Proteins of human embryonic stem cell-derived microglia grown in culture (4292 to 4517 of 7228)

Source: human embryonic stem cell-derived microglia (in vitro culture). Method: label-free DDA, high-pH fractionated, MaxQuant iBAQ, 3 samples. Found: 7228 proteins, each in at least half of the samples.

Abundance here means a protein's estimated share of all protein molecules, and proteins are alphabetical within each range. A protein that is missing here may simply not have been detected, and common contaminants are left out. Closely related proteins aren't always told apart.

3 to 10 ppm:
gene,name
AACS,Acetoacetyl-CoA synthetase
ABHD17B,Alpha/beta hydrolase domain-containing protein 17B
ACBD6,Acyl-CoA-binding domain-containing protein 6
ACOT8,Acyl-coenzyme A thioesterase 8
ADARB1,Double-stranded RNA-specific editase 1
AKAP13,A-kinase anchor protein 13
ALKBH5,RNA demethylase ALKBH5
ANKLE2,Ankyrin repeat and LEM domain-containing protein 2
ANKRD28,Serine/threonine-protein phosphatase 6 regulatory ankyrin repeat subunit A
AP1AR,AP-1 complex-associated regulatory protein
AQR,RNA helicase aquarius
ARFIP2,Arfaptin-2
ARHGAP35,Rho GTPase-activating protein 35
ARHGEF17,Rho guanine nucleotide exchange factor 17
ARL6IP6,ADP-ribosylation factor-like protein 6-interacting protein 6
ASDURF,ASNSD1 upstream open reading frame protein
ATP13A3,Polyamine-transporting ATPase 13A3
ATP7A,Copper-transporting ATPase 1
AURKAIP1,Small ribosomal subunit protein mS38
AVL9,Late secretory pathway protein AVL9 homolog
B4GALT1,"Beta-1,4-galactosyltransferase 1"
CD151,CD151 antigen
CD4,T-cell surface glycoprotein CD4
CD48,CD48 antigen
CDC16,Cell division cycle protein 16 homolog
CDH1,Cadherin-1
CDIPT,CDP-diacylglycerol--inositol 3-phosphatidyltransferase
CDK13,Cyclin-dependent kinase 13
CDK16,Cyclin-dependent kinase 16
CDK9,Cyclin-dependent kinase 9
CERS5,Ceramide synthase 5
CHMP7,Charged multivesicular body protein 7
CLCN3,H(+)/Cl(-) exchange transporter 3
CLN8,Protein CLN8
CNOT11,CCR4-NOT transcription complex subunit 11
COG1,Conserved oligomeric Golgi complex subunit 1
COG8,Conserved oligomeric Golgi complex subunit 8
COX16,"Cytochrome c oxidase assembly protein COX16 homolog, mitochondrial"
CPNE8,Copine-8
CTTNBP2NL,CTTNBP2 N-terminal-like protein
CUX1,Homeobox protein cut-like 1
DAPK1,Death-associated protein kinase 1
DBN1,Drebrin
DCP1A,mRNA-decapping enzyme 1A
DDX19B,ATP-dependent RNA helicase DDX19B
DDX47,Probable ATP-dependent RNA helicase DDX47
DDX54,ATP-dependent RNA helicase DDX54
DDX56,Probable ATP-dependent RNA helicase DDX56
DHTKD1,2-oxoadipate dehydrogenase complex component E1
DHX29,ATP-dependent RNA helicase DHX29
DICER1,Endoribonuclease Dicer
DIMT1,Dimethyladenosine transferase
DIS3L2,DIS3-like exonuclease 2
DNAJB2,DnaJ homolog subfamily B member 2
DOHH,Deoxyhypusine hydroxylase
DUS3L,tRNA-dihydrouridine(47) synthase [NAD(P)(+)]-like
EEF2K,Eukaryotic elongation factor 2 kinase
EGLN1,Egl nine homolog 1
EHHADH,Peroxisomal bifunctional enzyme
EIF2D,Eukaryotic translation initiation factor 2D
ELANE,Neutrophil elastase
ELP6,Elongator complex protein 6
EMP3,Epithelial membrane protein 3
ENC1,Ectoderm-neural cortex protein 1
EPS8L2,Epidermal growth factor receptor kinase substrate 8-like protein 2
ETNK1,Ethanolamine kinase 1
EXD2,Exonuclease 3'-5' domain-containing protein 2
EXOSC5,Exosome complex component RRP46
FAF1,FAS-associated factor 1
FAM177A1,Protein FAM177A1
FAM210A,Protein FAM210A
FBXL8,F-box/LRR-repeat protein 8
FBXW11,F-box/WD repeat-containing protein 11
FCF1,rRNA-processing protein FCF1 homolog
FERRY3,Ferry endosomal RAB5 effector complex subunit 3
FMR1,Fragile X messenger ribonucleoprotein 1
FOCAD,Focadhesin
FRG1,Protein FRG1
FRMD4A,FERM domain-containing protein 4A
FRRS1,Ferric-chelate reductase 1
GABPA,GA-binding protein alpha chain
GOLGA7B,Golgin subfamily A member 7B
GOLT1B,Vesicle transport protein GOT1B
GPAA1,GPI-anchor transamidase component GPAA1
GPR84,G-protein coupled receptor 84
GPR89A/GPR89B,Golgi pH regulator A
GSTM4,Glutathione S-transferase Mu 4
GTF2H2,General transcription factor IIH subunit 2
GTPBP6,Putative GTP-binding protein 6
HAX1,HCLS1-associated protein X-1
HEATR1,HEAT repeat-containing protein 1
HIF1AN,Hypoxia-inducible factor 1-alpha inhibitor
HIP1,Huntingtin-interacting protein 1
HSD17B7,3-keto-steroid reductase/17-beta-hydroxysteroid dehydrogenase 7
HTATSF1,17S U2 SnRNP complex component HTATSF1
ICAM3,Intercellular adhesion molecule 3
ICMT,Protein-S-isoprenylcysteine O-methyltransferase
IFT27,Intraflagellar transport protein 27 homolog
IKBKE,Inhibitor of nuclear factor kappa-B kinase subunit epsilon
IMP3,U3 small nucleolar ribonucleoprotein protein IMP3
JUNB,Transcription factor JunB
KATNA1,Katanin p60 ATPase-containing subunit A1
LETMD1,LETM1 domain-containing protein 1
LPCAT1,Lysophosphatidylcholine acyltransferase 1
LRRC58,Leucine-rich repeat-containing protein 58
LSG1,Large subunit GTPase 1 homolog
MAN2C1,Alpha-mannosidase 2C1
MCEE,"Methylmalonyl-CoA epimerase, mitochondrial"
MEF2C,Myocyte-specific enhancer factor 2C
Mgu,Uroporphyrinogen-III synthase
MIA3,Transport and Golgi organization protein 1 homolog
MNAT1,CDK-activating kinase assembly factor MAT1
MON1B,Vacuolar fusion protein MON1 homolog B
MON2,Protein MON2 homolog
MTFP1,Mitochondrial fission process protein 1
MTPAP,"Poly(A) RNA polymerase, mitochondrial"
MTR,Methionine synthase
MYLK,"Myosin light chain kinase, smooth muscle"
MYO1B,Unconventional myosin-Ib
NELFCD,Negative elongation factor C/D
NISCH,Nischarin
NKRF,NF-kappa-B-repressing factor
NLRX1,NLR family member X1
NME6,Nucleoside diphosphate kinase 6
NMRAL1,NmrA-like family domain-containing protein 1
NOC3L,Nucleolar complex protein 3 homolog
NOL11,Nucleolar protein 11
NOP53,Ribosome biogenesis protein NOP53
NRGN,Neurogranin
NSUN5,28S rRNA (cytosine-C(5))-methyltransferase
P4HA2,Prolyl 4-hydroxylase subunit alpha-2
PARS2,"Probable proline--tRNA ligase, mitochondrial"
PCID2,PCI domain-containing protein 2
PCM1,Pericentriolar material 1 protein
PDE3B,"cGMP-inhibited 3',5'-cyclic phosphodiesterase 3B"
PEX3,Peroxisomal biogenesis factor 3
PFDN5,Prefoldin subunit 5
PGAP6,Post-GPI attachment to proteins factor 6
PLEKHF1,Pleckstrin homology domain-containing family F member 1
PNKP,Bifunctional polynucleotide phosphatase/kinase
POP1,Ribonucleases P/MRP protein subunit POP1
POP4,Ribonuclease P protein subunit p29
POU2F1,"POU domain, class 2, transcription factor 1"
PPHLN1,Periphilin-1
PRCC,Proline-rich protein PRCC
PSME4,Proteasome activator complex subunit 4
PXK,PX domain-containing protein kinase-like protein
RAB19,Ras-related protein Rab-19
RABL2B/RABL2A,Rab-like protein 2B
RAI14,Ankycorbin
RALBP1,RalA-binding protein 1
RALGAPB,Ral GTPase-activating protein subunit beta
RASA2,Ras GTPase-activating protein 2
RBBP5,Retinoblastoma-binding protein 5
RBIS,Ribosomal biogenesis factor
RHBDF2,Inactive rhomboid protein 2
RNF135,E3 ubiquitin-protein ligase RNF135
RNF20,E3 ubiquitin-protein ligase BRE1A
RNF7,RING-box protein 2
RPIA,Ribose-5-phosphate isomerase
RPP38,Ribonuclease P protein subunit p38
RPS19BP1,Active regulator of SIRT1
RRP8,Ribosomal RNA-processing protein 8
SEPSECS,O-phosphoseryl-tRNA(Sec) selenium transferase
SERPING1,Plasma protease C1 inhibitor
SH3TC1,SH3 domain and tetratricopeptide repeat-containing protein 1
SIPA1L2,Signal-induced proliferation-associated 1-like protein 2
SLC25A29,Mitochondrial basic amino acids transporter
SLC49A3,Solute carrier family 49 member A3
SLC9A1,Sodium/hydrogen exchanger 1
SLC9A6,Sodium/hydrogen exchanger 6
SMARCA2,SWI/SNF-related matrix-associated actin-dependent regulator of chromatin subfamily A member 2
SMARCC1,SWI/SNF complex subunit SMARCC1
SMG8,Nonsense-mediated mRNA decay factor SMG8
SMN1,Survival motor neuron protein
SNX15,Sorting nexin-15
SP1,Transcription factor Sp1
SPATA20,Spermatogenesis-associated protein 20
SPG11,Spatacsin
SPHK1,Sphingosine kinase 1
SRXN1,Sulfiredoxin-1
STRBP,Spermatid perinuclear RNA-binding protein
SVBP,Small vasohibin-binding protein
TAB2,TGF-beta-activated kinase 1 and MAP3K7-binding protein 2
TARBP2,RISC-loading complex subunit TARBP2
TBC1D22B,TBC1 domain family member 22B
TBC1D2B,TBC1 domain family member 2B
TBCEL,Tubulin-specific chaperone cofactor E-like protein
TBPL1,TATA box-binding protein-like 1
TDRKH,Tudor and KH domain-containing protein
TEX2,Testis-expressed protein 2
TFPI2,Tissue factor pathway inhibitor 2
THG1L,Probable tRNA(His) guanylyltransferase
THOC2,THO complex subunit 2
THOC5,THO complex subunit 5
TLR8,Toll-like receptor 8
TOR2A,Torsin-2A
TRAPPC10,Trafficking protein particle complex subunit 10
TRIM56,E3 ubiquitin-protein ligase TRIM56
TRIP6,Thyroid receptor-interacting protein 6
TSC22D2,TSC22 domain family protein 2
TSR1,Pre-rRNA-processing protein TSR1 homolog
TTC19,"Tetratricopeptide repeat protein 19, mitochondrial"
TTC38,Tetratricopeptide repeat protein 38
TUBA4A,Tubulin alpha-4A chain
UBAC1,Ubiquitin-associated domain-containing protein 1
UBE2J1,Ubiquitin-conjugating enzyme E2 J1
UPRT,Uracil phosphoribosyltransferase homolog
USP3,Ubiquitin carboxyl-terminal hydrolase 3
UTRN,Utrophin
VAV3,Guanine nucleotide exchange factor VAV3
WDR13,WD repeat-containing protein 13
WDR3,WD repeat-containing protein 3
WDR46,WD repeat-containing protein 46
WDR6,tRNA (34-2'-O)-methyltransferase regulator WDR6
WTAP,Pre-mRNA-splicing regulator WTAP
XRN1,5'-3' exoribonuclease 1
YIPF3,Protein YIPF3
YLPM1,YLP motif-containing protein 1
ZC3H7A,Zinc finger CCCH domain-containing protein 7A
ZCCHC8,Zinc finger CCHC domain-containing protein 8
ZFAND1,AN1-type zinc finger protein 1
ZFYVE19,Abscission/NoCut checkpoint regulator
ZFYVE26,Zinc finger FYVE domain-containing protein 26
ZMIZ1,Zinc finger MIZ domain-containing protein 1
ZNF638,Zinc finger protein 638